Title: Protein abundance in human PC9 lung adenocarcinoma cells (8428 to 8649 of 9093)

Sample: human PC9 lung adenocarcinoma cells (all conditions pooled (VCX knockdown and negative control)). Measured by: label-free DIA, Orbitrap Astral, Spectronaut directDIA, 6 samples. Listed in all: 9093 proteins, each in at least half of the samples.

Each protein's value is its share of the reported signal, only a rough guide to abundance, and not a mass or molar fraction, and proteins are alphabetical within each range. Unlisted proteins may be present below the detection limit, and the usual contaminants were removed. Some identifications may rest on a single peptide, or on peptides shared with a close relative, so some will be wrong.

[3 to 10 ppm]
* 10047104 (SS18-like protein 2)
* 102469694 (galectin-9 isoform short)
* 10863995 (zinc finger protein 410 isoform b)
* 109134327 (RING finger and transmembrane domain-containing protein 1)
* 109148531 (BRCA1-A complex subunit Abraxas)
* 109240538 (polycomb group RING finger protein 1)
* 110431350 (cytosolic endo-beta-N-acetylglucosaminidase)
* 11545839 (brain-specific serine protease 4 precursor)
* 116089292 (tetratricopeptide repeat protein 21B)
* 117606360 (PH and SEC7 domain-containing protein 3 isoform a)
* 121583483 (1-phosphatidylinositol 3-phosphate 5-kinase isoform 2)
* 125988411 (tetratricopeptide repeat protein 30B)
* 13236532 (zinc finger and SCAN domain-containing protein 5A)
* 13376013 (KATNB1-like protein 1)
* 134152667 (UHRF1-binding protein 1)
* 145976946 (mitotic-spindle organizing protein 2A)
* 148596965 (CREB-regulated transcription coactivator 1 isoform 1)
* 150010540 (FERM domain-containing protein 4B)
* 156119615 (unconventional myosin-IXa)
* 166706903 (interferon-induced guanylate-binding protein 1)
* 167234405 (UPF0692 protein C19orf54)
* 17149853 (FK506-binding protein-like)
* 187936958 (UDP-N-acetylhexosamine pyrophosphorylase-like protein 1)
* 188497703 (semaphorin-3F precursor)
* 190684671 (mitogen-activated protein kinase-binding protein 1 isoform a)
* 194239666 (apoptosis-enhancing nuclease)
* 196114999 (DNA-binding protein SATB1 isoform 1)
* 205360987 (TATA box-binding protein-associated factor RNA polymerase I subunit B)
* 212549782 (CASP8-associated protein 2)
* 21314684 (single-stranded DNA-binding protein 3 isoform b)
* 21328446 (hormone-sensitive lipase)
* 21361617 (protein FAM134B isoform 2)
* 21361796 (ELL-associated factor 2)
* 217330582 (stimulated by retinoic acid gene 6 protein homolog isoform a)
* 221316705 (NADPH-dependent diflavin oxidoreductase 1 isoform a)
* 223633997 (DEP domain-containing protein 1B isoform 2)
* 225690529 (RAB6-interacting golgin isoform a precursor)
* 228008407 (protein SERAC1)
* 23397663 (abhydrolase domain-containing protein 3)
* 261490684 (butyrophilin subfamily 3 member A3 isoform b)
* 270265795 (rho guanine nucleotide exchange factor 35)
* 281371408 (protein FAM84A)
* 284813540 (protein CXorf40A isoform a)
* 289063415 (AMP deaminase 3 isoform 1B)
* 289547515 (tectonin beta-propeller repeat-containing protein 2 isoform 1)
* 301500675 (ubiquitin carboxyl-terminal hydrolase 12)
* 312222737 (centriolar coiled-coil protein of 110 kDa isoform 1)
* 326320048 (pre-B-cell leukemia transcription factor 1 isoform 2)
* 32699064 (WD repeat-containing protein 53)
* 330688443 (mitochondrial antiviral-signaling protein isoform 2)
* 338753400 (biotin--protein ligase)
* 34304377 (hyaluronidase-2 precursor)
* 343168787 (poliovirus receptor-related protein 3 isoform 3)
* 38026934 (rho guanine nucleotide exchange factor 11 isoform 2)
* 41327754 (receptor-interacting serine/threonine-protein kinase 4)
* 42558279 (tubulin beta-8 chain isoform 1)
* 42558283 (gap junction beta-2 protein)
* 436408716 (leucine-rich repeat-containing protein 14)
* 4503199 (cytochrome P450 1A1)
* 4503895 (galactokinase)
* 4503929 (trans-acting T-cell-specific transcription factor GATA-3 isoform 2)
* 4504721 (interferon regulatory factor 1)
* 4505835 (polycystin-2)
* 45545437 (citrate lyase subunit beta-like protein, mitochondrial precursor)
* 49472830 (protein FAM122A)
* 498917178 (zinc finger protein 205)
* 50083293 (centrosomal protein of 89 kDa)
* 50312666 (ubiquitin carboxyl-terminal hydrolase 25)
* 5032219 (uronyl 2-sulfotransferase)
* 50540545 (beclin 1-associated autophagy-related key regulator)
* 5174497 (endothelial lipase precursor)
* 54792090 (protein KHNYN)
* 55749431 (transcription elongation factor A protein-like 3)
* 55749779 (DENN domain-containing protein 1A isoform 1)
* 5729804 (diphosphoinositol polyphosphate phosphohydrolase 1)
* 5729822 (fas-activated serine/threonine kinase isoform 1)
* 5902118 (secreted phosphoprotein 24 precursor)
* 66346708 (membrane-associated guanylate kinase, WW and PDZ domain-containing protein 1 isoform b)
* 67906814 (rho GTPase-activating protein 19 isoform 1)
* 74271888 (phosphatidate phosphatase LPIN3)
* 7661858 (rho GTPase-activating protein 11A isoform 1)
* 7662655 (sorting nexin-24)
* 78217386 (rab GTPase-activating protein 1-like isoform A)
* 80861486 (serine-rich coiled-coil domain-containing protein 2)
* 84798622 (beta-mannosidase precursor)
* 93204865 (ectopic P granules protein 5 homolog)

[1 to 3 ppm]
* 103471989 (kaptin)
* 104487006 (receptor-type tyrosine-protein phosphatase S isoform 1 precursor)
* 10835147 (interleukin-1 receptor antagonist protein isoform 3)
* 110347423 (spondin-1 precursor)
* 11056016 (vasculin-like protein 1)
* 115298674 (nidogen-1 precursor)
* 11545855 (ribokinase)
* 116174778 (centrosome and spindle pole-associated protein 1)
* 116812608 (tetratricopeptide repeat protein 38)
* 117414150 (delta(14)-sterol reductase isoform 1)
* 119395714 (fukutin isoform a)
* 11968019 (zinc finger matrin-type protein 3 isoform 1)
* 119703744 (desmoglein-1 preproprotein)
* 122937271 (WASP homolog-associated protein with actin, membranes and microtubules)
* 124244056 (APC membrane recruitment protein 1)
* 13027642 (U11/U12 small nuclear ribonucleoprotein 35 kDa protein isoform a)
* 13129060 (trimeric intracellular cation channel type A)
* 13375791 (akirin-1 isoform 1)
* 13376064 (zinc finger protein 408 isoform 1)
* 13376798 (WD repeat-containing protein C2orf44 isoform 1)
* 13443018 (U11/U12 small nuclear ribonucleoprotein 25 kDa protein)
* 14249158 (hepatoma-derived growth factor-related protein 2 isoform 2)
* 145301607 (thyroid adenoma-associated protein isoform a)
* 145701021 (zinc finger protein 655 isoform f)
* 145701030 (transmembrane protease serine 4 isoform 3)
* 149588534 (ataxin-7-like protein 3 isoform b)
* 149588660 (glutathione S-transferase C-terminal domain-containing protein isoform 1)
* 151101311 (centrosomal protein POC5 isoform 1)
* 152963644 (pituitary homeobox 1)
* 153791662 (coiled-coil domain-containing protein 71)
* 154240720 (protein FAM173B isoform 1)
* 156105707 (SNF-related serine/threonine-protein kinase)
* 156938287 (SH2 domain-containing protein 5 isoform 1)
* 157388921 (transmembrane and coiled-coil domain-containing protein 3 precursor)
* 157738694 (hydroxycarboxylic acid receptor 3)
* 16445031 (stAR-related lipid transfer protein 13 isoform 3)
* 164519122 (G-protein-signaling modulator 2)
* 166197666 (putative homeodomain transcription factor 1)
* 166235176 (PDZ and LIM domain protein 3 isoform a)
* 166795287 (fatty-acid amide hydrolase 1)
* 169646281 (coiled-coil domain-containing protein 14)
* 170014684 (IQ calmodulin-binding motif-containing protein 1 isoform a)
* 17318559 (G1/S-specific cyclin-E1)
* 17402888 (neuronal pentraxin receptor)
* 18491008 (cytochrome P450 2J2)
* 187608615 (non-receptor tyrosine-protein kinase TYK2)
* 187936946 (protein FAM161A isoform 2)
* 188497648 (ubiquitin carboxyl-terminal hydrolase 37)
* 188536112 (PAB-dependent poly(A)-specific ribonuclease subunit 2 isoform 3)
* 194097341 (period circadian protein homolog 1)
* 194578923 (C-Jun-amino-terminal kinase-interacting protein 4 isoform 1)
* 194733759 (serine/threonine/tyrosine-interacting protein)
* 197927265 (tRNA methyltransferase 10 homolog A)
* 19923844 (coiled-coil domain-containing protein 82)
* 19924175 (kinesin-like protein KIF1A isoform 2)
* 199559785 (tRNA pseudouridine(38/39) synthase isoform 1)
* 199560355 (uncharacterized protein C14orf80 isoform 1)
* 20336270 (guanine nucleotide-binding protein subunit beta-5 isoform b)
* 205277458 (G patch domain-containing protein 3)
* 209969678 (fizzy-related protein homolog isoform 3)
* 21361304 (regulator of G-protein signaling 14)
* 21361493 (RING finger protein 141)
* 215422401 (CBP80/20-dependent translation initiation factor isoform 2)
* 21687062 (UBA-like domain-containing protein 1)
* 218563749 (arf-GAP with coiled-coil, ANK repeat and PH domain-containing protein 3)
* 219803769 (trichoplein keratin filament-binding protein)
* 22035556 (transcription factor IIIB 90 kDa subunit isoform 1)
* 221316687 (SEC14-like protein 1 isoform c)
* 223671856 (coiled-coil domain-containing protein 85C)
* 227452379 (brain protein I3 isoform b)
* 23943892 (oral cancer-overexpressed protein 1)
* 24429592 (chondroitin sulfate N-acetylgalactosaminyltransferase 2)
* 24497519 (mannosyl-oligosaccharide 1,2-alpha-mannosidase IA)
* 24586667 (max-like protein X isoform gamma)
* 254039612 (coiled-coil domain-containing protein 120 isoform 2)
* 254553431 (THUMP domain-containing protein 2)
* 25777696 (E3 ubiquitin-protein ligase TRIM39 isoform 1)
* 260166664 (STE20-related kinase adapter protein alpha isoform 5)
* 261278306 (sphingosine 1-phosphate receptor 5)
* 261337188 (spermatogenesis-associated protein 13 isoform 1)
* 270265803 (keratinocyte-associated protein 3)
* 281182690 (WASH complex subunit FAM21C isoform 1)
* 288541306 (RBBP8 N-terminal-like protein)
* 289547625 (DNA-binding protein SATB2)
* 297591831 (vesicle-associated membrane protein 4 isoform 2)
* 303324559 (retrograde Golgi transport protein RGP1 homolog)
* 312261213 (serine incorporator 2 isoform 2)
* 325651904 (zinc finger protein 587B)
* 32967601 (ankyrin-3 isoform 1)
* 342837682 (zinc finger and SCAN domain-containing protein 31 isoform 1)
* 361050338 (AP-4 complex subunit sigma-1 isoform 2)
* 38201692 (ras GTPase-activating protein 3)
* 385251397 (band 4.1-like protein 1 isoform c)
* 387912553 (phosphotriesterase-related protein isoform 1)
* 391353392 (coiled-coil domain-containing protein 61)
* 39573718 (protein FAM111B isoform a)
* 410172272 (diacylglycerol O-acyltransferase 2-like 7, pseudogene)
* 41281951 (transcription initiation protein SPT3 homolog isoform 2)
* 44955888 (myoglobin)
* 4502411 (bcl-2-interacting killer)
* 4505235 (mannose-6-phosphate isomerase)
* 4505379 (nuclear factor erythroid 2-related factor 1)
* 4505731 (peroxisomal biogenesis factor 7)
* 4507271 (serine/threonine-protein kinase STK11)
* 46094072 (zinc finger protein 770)
* 4758194 (serine/threonine-protein kinase 17B)
* 4758816 (glycylpeptide N-tetradecanoyltransferase 2)
* 47825361 (F-box only protein 50)
* 5031689 (serine/threonine-protein kinase D3)
* 5032151 (transcription initiation factor TFIID subunit 11 isoform 1)
* 50593524 (swi5-dependent recombination DNA repair protein 1 homolog isoform b)
* 50811871 (zinc finger protein 280D isoform 1)
* 5174681 (homeobox protein SIX1)
* 51988914 (fibroblast growth factor receptor-like 1 precursor)
* 5360210 (poliovirus receptor-related protein 2 isoform alpha precursor)
* 54144654 (rhomboid-related protein 2)
* 55741868 (zinc finger protein 319)
* 56119108 (schlafen family member 13)
* 57222568 (protein AF-17)
* 57232746 (nuclear receptor-interacting protein 1)
* 58530886 (interleukin-1 receptor-associated kinase-like 2)
* 61743930 (zinc finger and BTB domain-containing protein 41)
* 62988338 (vimentin-type intermediate filament-associated coiled-coil protein)
* 65301130 (kazrin isoform B)
* 66773030 (excitatory amino acid transporter 3)
* 7662034 (polyphosphoinositide phosphatase)
* 7662074 (zinc finger and BTB domain-containing protein 5)
* 7706156 (lysine-rich coiled-coil protein 1)
* 7706739 (protein Tob2)
* 82830424 (GON-4-like protein isoform a)
* 8922854 (kelch-like protein 26)
* 93204879 (PR domain zinc finger protein 15 isoform 1)
* 94536854 (thrombospondin type-1 domain-containing protein 4 precursor)
* 94681063 (bromodomain adjacent to zinc finger domain protein 2B)
* 94721268 (villin-like protein)
* 98986323 (protein-lysine methyltransferase METTL21D isoform a)